Asparaginyl-arginine

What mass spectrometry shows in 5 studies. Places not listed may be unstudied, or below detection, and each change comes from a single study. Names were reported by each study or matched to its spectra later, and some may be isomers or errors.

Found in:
  jejunum lumen (Homo sapiens): 1 study
  cecal contents (Mus musculus): 1 study
  cecal contents (Mus musculus with Eggerthella lenta): 1 study
  large intestine contents (Mus musculus): 1 study
  large intestine contents (Mus musculus with Eggerthella lenta): 1 study
  small intestine contents (Mus musculus): 1 study
  small intestine contents (Mus musculus with Eggerthella lenta): 1 study
  cultured cells (Veillonella parvula): 1 study
  small intestine lumen (microbial community with Homo sapiens): 1 study
  stool (microbial community with Homo sapiens): 1 study
  feces (microbial community with Homo sapiens): 1 study

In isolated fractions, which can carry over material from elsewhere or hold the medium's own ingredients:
  cultured cells, culture medium (Veillonella parvula): 1 study

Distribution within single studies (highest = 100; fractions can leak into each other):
  Mus musculus: hypothalamus 100, midbrain 89, cerebellum 59, pons 49, down to hippocampus 2